## Labeo rohita Type I cytoskeletal 13-like protein (ROHU_035635)

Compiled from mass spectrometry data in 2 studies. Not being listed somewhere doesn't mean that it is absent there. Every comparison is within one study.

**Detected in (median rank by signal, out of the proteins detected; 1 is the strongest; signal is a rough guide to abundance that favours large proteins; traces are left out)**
intestine	no. 23 of 2000 (1 study)
kidney (Labeo rohita with Edwardsiella tarda)	no. 120 of 660 (1 study)
kidney	no. 150 of 820 (1 study)